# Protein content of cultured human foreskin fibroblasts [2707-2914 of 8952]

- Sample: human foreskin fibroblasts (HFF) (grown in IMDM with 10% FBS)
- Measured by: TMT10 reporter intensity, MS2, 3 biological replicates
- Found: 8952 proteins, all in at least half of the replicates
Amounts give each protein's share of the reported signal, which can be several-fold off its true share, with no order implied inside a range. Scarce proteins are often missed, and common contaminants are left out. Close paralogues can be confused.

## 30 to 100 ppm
- AASDHPPT L-aminoadipate-semialdehyde dehydrogenase-phosphopantetheinyl transferase [Q9NRN7]
- ACTL6A Actin-like protein 6A [O96019]
- ACTR10 Actin-related protein 10 [Q9NZ32]
- ADD2 Beta-adducin [P35612]
- ADRM1 Proteasomal ubiquitin receptor ADRM1 [Q16186]
- AFAP1 Actin filament-associated protein 1 [Q8N556]
- AGFG1 Arf-GAP domain and FG repeat-containing protein 1 [P52594]
- AHCYL1 S-adenosylhomocysteine hydrolase-like protein 1 [O43865]
- AK5 Adenylate kinase isoenzyme 5 [Q9Y6K8]
- ALDH2 Aldehyde dehydrogenase, mitochondrial [P05091]
- ALMS1 Centrosome-associated protein ALMS1 [Q8TCU4]
- ALPL Alkaline phosphatase, tissue-nonspecific isozyme [P05186]
- ANAPC4 Anaphase-promoting complex subunit 4 [Q9UJX5]
- ANKHD1 Ankyrin repeat and KH domain-containing protein 1 [Q8IWZ3]
- ANP32B Acidic leucine-rich nuclear phosphoprotein 32 family member B [Q92688]
- ANXA3 Annexin A3 [P12429]
- ARFIP2 Arfaptin-2 [P53365]
- ARHGEF11 Rho guanine nucleotide exchange factor 11 [O15085]
- ARID3B AT-rich interactive domain-containing protein 3B [Q8IVW6]
- ARIH1 E3 ubiquitin-protein ligase ARIH1 [Q9Y4X5]
- AS3MT Arsenite methyltransferase [Q9HBK9]
- ATF7IP Activating transcription factor 7-interacting protein 1 [Q6VMQ6]
- ATG3 Ubiquitin-like-conjugating enzyme ATG3 [Q9NT62]
- ATP6V0A1 V-type proton ATPase 116 kDa subunit a 1 [Q93050]
- BCAS2 Pre-mRNA-splicing factor SPF27 [O75934]
- BCL2L13 Bcl-2-like protein 13 [Q9BXK5]
- BLM RecQ-like DNA helicase BLM [P54132]
- BRD3 Bromodomain-containing protein 3 [Q15059]
- CALCOCO1 Calcium-binding and coiled-coil domain-containing protein 1 [Q9P1Z2]
- CBX3 Chromobox protein homolog 3 [Q13185]
- CD47 Leukocyte surface antigen CD47 [Q08722]
- CDC40 Pre-mRNA-processing factor 17 [O60508]
- CDK17 Cyclin-dependent kinase 17 [Q00537]
- CENPB Major centromere autoantigen B [P07199]
- CENPE Centromere-associated protein E [Q02224]
- CFDP1 Craniofacial development protein 1 [Q9UEE9]
- CGNL1 Cingulin-like protein 1 [Q0VF96]
- CHMP4A Charged multivesicular body protein 4A [E9PQ80]
- CIRBP Cold-inducible RNA-binding protein [Q14011]
- CMPK1 UMP-CMP kinase [P30085]
- CNPY3 Protein canopy homolog 3 [Q9BT09]
- COG2 Conserved oligomeric Golgi complex subunit 2 [Q14746]
- COG6 Conserved oligomeric Golgi complex subunit 6 [Q9Y2V7]
- COG7 Conserved oligomeric Golgi complex subunit 7 [P83436]
- COL18A1 Collagen alpha-1(XVIII) chain [P39060]
- CPS1 Carbamoyl-phosphate synthase [ammonia], mitochondrial [P31327]
- CSNK1E Casein kinase I isoform epsilon [P49674]
- CTDP1 RNA polymerase II subunit A C-terminal domain phosphatase [Q9Y5B0]
- CYP51A1 Lanosterol 14-alpha demethylase [Q16850]
- DARS2 Aspartate--tRNA ligase, mitochondrial [Q6PI48]
- DDAH2 Putative hydrolase DDAH2 [O95865]
- DIP2A Disco-interacting protein 2 homolog A [Q14689]
- DNAJA3 DnaJ homolog subfamily A member 3, mitochondrial [Q96EY1]
- DNAJB6 DnaJ homolog subfamily B member 6 [O75190]
- DUSP3 Dual specificity protein phosphatase 3 [P51452]
- EIF4E Eukaryotic translation initiation factor 4E [P06730]
- EMSY BRCA2-interacting transcriptional repressor EMSY [Q7Z589]
- EPHA4 Ephrin type-A receptor 4 [P54764]
- ERCC2 General transcription and DNA repair factor IIH helicase subunit XPD [P18074]
- ERLEC1 Endoplasmic reticulum lectin 1 [Q96DZ1]
- EXOSC8 Exosome complex component RRP43 [Q96B26]
- EXT2 Exostosin-2 [Q93063]
- FANCI Fanconi anemia group I protein [Q9NVI1]
- FAS Tumor necrosis factor receptor superfamily member 6 [P25445]
- FRG1 Protein FRG1 [Q14331]
- GALNT1 Polypeptide N-acetylgalactosaminyltransferase 1 [Q10472]
- GCC1 GRIP and coiled-coil domain-containing protein 1 [Q96CN9]
- GIPC1 PDZ domain-containing protein GIPC1 [O14908]
- GLIPR2 Golgi-associated plant pathogenesis-related protein 1 [Q9H4G4]
- GNA13 Guanine nucleotide-binding protein subunit alpha-13 [Q14344]
- GNG12 Guanine nucleotide-binding protein G(I)/G(S)/G(O) subunit gamma-12 [Q9UBI6]
- GNL3L Guanine nucleotide-binding protein-like 3-like protein [Q9NVN8]
- GNPAT Dihydroxyacetone phosphate acyltransferase [O15228]
- GSTM3 Glutathione S-transferase Mu 3 [P21266]
- GYG1 Glycogenin-1 [P46976]
- H1-4 Histone H1.4 [P10412]
- H6PD GDH/6PGL endoplasmic bifunctional protein [O95479]
- HELZ Probable helicase with zinc finger domain [P42694]
- HMGN1 Non-histone chromosomal protein HMG-14 [P05114]
- HMGN4 High mobility group nucleosome-binding domain-containing protein 4 [O00479]
- IDI1 Isopentenyl-diphosphate Delta-isomerase 1 [Q13907]
- IGBP1 Immunoglobulin-binding protein 1 [P78318]
- IGF1R Insulin-like growth factor 1 receptor [P08069]
- IGFBP2 Insulin-like growth factor-binding protein 2 [P18065]
- IRF2BPL Probable E3 ubiquitin-protein ligase IRF2BPL [Q9H1B7]
- ISY1 Pre-mRNA-splicing factor ISY1 homolog [Q9ULR0]
- IVNS1ABP Influenza virus NS1A-binding protein [Q9Y6Y0]
- IWS1 Protein IWS1 homolog [Q96ST2]
- JPT1 Jupiter microtubule associated homolog 1 [Q9UK76]
- KIF1B Kinesin-like protein KIF1B [O60333]
- KIF20A Kinesin-like protein KIF20A [O95235]
- KIF20B Kinesin-like protein KIF20B [Q96Q89]
- KNOP1 Lysine-rich nucleolar protein 1 [Q1ED39]
- L1CAM Neural cell adhesion molecule L1 [P32004]
- LPCAT1 Lysophosphatidylcholine acyltransferase 1 [Q8NF37]
- M6PR Cation-dependent mannose-6-phosphate receptor [P20645]
- MAP3K20 Mitogen-activated protein kinase kinase kinase 20 [Q9NYL2]
- MAPK14 Mitogen-activated protein kinase 14 [Q16539]
- METTL13 eEF1A lysine and N-terminal methyltransferase [Q8N6R0]
- MICAL2 [F-actin]-monooxygenase MICAL2 [O94851]
- MOB3A MOB kinase activator 3A [Q96BX8]
- MORF4L1 Mortality factor 4-like protein 1 [Q9UBU8]
- MOXD1 DBH-like monooxygenase protein 1 [Q6UVY6]
- MPST 3-mercaptopyruvate sulfurtransferase [P25325]
- MRPL44 Large ribosomal subunit protein mL44 [Q9H9J2]
- MRPS9 Small ribosomal subunit protein uS9m [P82933]
- MT1E Metallothionein-1E [P04732]
- MTCH2 Mitochondrial carrier homolog 2 [Q9Y6C9]
- MTHFD2 Bifunctional methylenetetrahydrofolate dehydrogenase/cyclohydrolase, mitochondrial [P13995]
- MTIF2 Translation initiation factor IF-2, mitochondrial [P46199]
- MVD Diphosphomevalonate decarboxylase [P53602]
- NACC1 Nucleus accumbens-associated protein 1 [Q96RE7]
- NCAPG2 Condensin-2 complex subunit G2 [Q86XI2]
- NCEH1 Neutral cholesterol ester hydrolase 1 [Q6PIU2]
- NCSTN Nicastrin [Q92542]
- NDC1 Nucleoporin NDC1 [Q9BTX1]
- NFU1 NFU1 iron-sulfur cluster scaffold homolog, mitochondrial [Q9UMS0]
- NFXL1 NF-X1-type zinc finger protein NFXL1 [Q6ZNB6]
- NR3C1 Glucocorticoid receptor [P04150]
- NRP1 Neuropilin-1 [O14786]
- NUB1 NEDD8 ultimate buster 1 [Q9Y5A7]
- NUMBL Numb-like protein [Q9Y6R0]
- NVL Nuclear valosin-containing protein-like [O15381]
- OGFR Opioid growth factor receptor [Q9NZT2]
- PAFAH1B2 Platelet-activating factor acetylhydrolase IB subunit alpha2 [P68402]
- PAIP1 Polyadenylate-binding protein-interacting protein 1 [Q9H074]
- PCDHGC3 Protocadherin gamma-C3 [Q9UN70]
- PDCD4 Programmed cell death protein 4 [Q53EL6]
- PDE4DIP Myomegalin [Q5VU43]
- PDIA5 Protein disulfide-isomerase A5 [Q14554]
- PDXK Pyridoxal kinase [O00764]
- PFDN6 Prefoldin subunit 6 [O15212]
- PIP4K2A Phosphatidylinositol 5-phosphate 4-kinase type-2 alpha [P48426]
- PLD3 5'-3' exonuclease PLD3 [Q8IV08]
- PLEKHO2 Pleckstrin homology domain-containing family O member 2 [Q8TD55]
- PLK1 Serine/threonine-protein kinase PLK1 [P53350]
- PLPBP Pyridoxal phosphate homeostasis protein [O94903]
- PNISR Arginine/serine-rich protein PNISR [Q8TF01]
- POGLUT2 Protein O-glucosyltransferase 2 [Q6UW63]
- POLDIP2 Polymerase delta-interacting protein 2 [Q9Y2S7]
- POLR1E DNA-directed RNA polymerase I subunit RPA49 [Q9GZS1]
- POLR3B DNA-directed RNA polymerase III subunit RPC2 [Q9NW08]
- POLR3E DNA-directed RNA polymerase III subunit RPC5 [Q9NVU0]
- PPIH Peptidyl-prolyl cis-trans isomerase H [O43447]
- PPM1F Protein phosphatase 1F [P49593]
- PRKRA Interferon-inducible double-stranded RNA-dependent protein kinase activator A [O75569]
- PTPRK Receptor-type tyrosine-protein phosphatase kappa [Q15262]
- QNG1 Queuosine 5'-phosphate N-glycosylase/hydrolase [Q5T6V5]
- QRICH1 Transcriptional regulator QRICH1 [Q2TAL8]
- RAD21 Double-strand-break repair protein rad21 homolog [O60216]
- RALGPS2 Ras-specific guanine nucleotide-releasing factor RalGPS2 [Q86X27]
- RASAL2 Ras GTPase-activating protein nGAP [Q9UJF2]
- RBM6 RNA-binding protein 6 [P78332]
- RBPJ Recombining binding protein suppressor of hairless [Q06330]
- RFC4 Replication factor C subunit 4 [P35249]
- RINT1 RAD50-interacting protein 1 [Q6NUQ1]
- RNASEH2A Ribonuclease H2 subunit A [O75792]
- RNF2 E3 ubiquitin-protein ligase RING2 [Q99496]
- RPLP1 Large ribosomal subunit protein P1 [P05386]
- RRAS2 Ras-related protein R-Ras2 [P62070]
- RRP15 RRP15-like protein [Q9Y3B9]
- S100A16 Protein S100-A16 [Q96FQ6]
- SEC11A Signal peptidase complex catalytic subunit SEC11A [P67812]
- SELENOH Selenoprotein H [Q8IZQ5]
- SETD7 Histone-lysine N-methyltransferase SETD7 [Q8WTS6]
- SF3A2 Splicing factor 3A subunit 2 [Q15428]
- SIRT1 NAD-dependent protein deacetylase sirtuin-1 [Q96EB6]
- SKP1 S-phase kinase-associated protein 1 [P63208]
- SMAP Small acidic protein [O00193]
- SNRPB Small nuclear ribonucleoprotein-associated proteins B and B' [P14678]
- SNTB1 Beta-1-syntrophin [Q13884]
- SPECC1 Cytospin-B [Q5M775]
- SREK1 Splicing regulatory glutamine/lysine-rich protein 1 [Q8WXA9]
- SRFBP1 Serum response factor-binding protein 1 [Q8NEF9]
- SRGAP2 SLIT-ROBO Rho GTPase-activating protein 2 [O75044]
- SRSF11 Serine/arginine-rich splicing factor 11 [Q05519]
- STRN3 Striatin-3 [Q13033]
- SULF1 Extracellular sulfatase Sulf-1 [Q8IWU6]
- SYNJ2 Synaptojanin-2 [O15056]
- TACC3 Transforming acidic coiled-coil-containing protein 3 [Q9Y6A5]
- TACO1 Translational activator of cytochrome c oxidase 1 [Q9BSH4]
- TBC1D5 TBC1 domain family member 5 [Q92609]
- TCIRG1 V-type proton ATPase 116 kDa subunit a 3 [Q13488]
- TECR Very-long-chain enoyl-CoA reductase [Q9NZ01]
- TFAM Transcription factor A, mitochondrial [Q00059]
- TFPI2 Tissue factor pathway inhibitor 2 [P48307]
- THY1 Thy-1 membrane glycoprotein [P04216]
- TIGAR Fructose-2,6-bisphosphatase TIGAR [Q9NQ88]
- TIMM50 Mitochondrial import inner membrane translocase subunit TIM50 [Q3ZCQ8]
- TMX2 Thioredoxin-related transmembrane protein 2 [Q9Y320]
- TNPO3 Transportin-3 [Q9Y5L0]
- TRIM2 Tripartite motif-containing protein 2 [Q9C040]
- TRIM26 Tripartite motif-containing protein 26 [Q12899]
- TRMT1L tRNA (guanine(27)-N(2))-dimethyltransferase [Q7Z2T5]
- TTC38 Tetratricopeptide repeat protein 38 [Q5R3I4]
- TUBA4A Tubulin alpha-4A chain [P68366]
- TUBG1/TUBG2 Tubulin gamma-1 chain [P23258]
- UBA5 Ubiquitin-like modifier-activating enzyme 5 [Q9GZZ9]
- USP22 Ubiquitin carboxyl-terminal hydrolase 22 [Q9UPT9]
- USP25 Ubiquitin carboxyl-terminal hydrolase 25 [Q9UHP3]
- VPS28 Vacuolar protein sorting-associated protein 28 homolog [Q9UK41]
- WDR43 WD repeat-containing protein 43 [Q15061]
- WDR46 WD repeat-containing protein 46 [O15213]
- WDR48 WD repeat-containing protein 48 [Q8TAF3]
- WDR6 tRNA (34-2'-O)-methyltransferase regulator WDR6 [Q9NNW5]
- ZC3H13 Zinc finger CCCH domain-containing protein 13 [Q5T200]
- ZNF512 Zinc finger protein 512 [Q96ME7]
- ZRANB2 Zinc finger Ran-binding domain-containing protein 2 [O95218]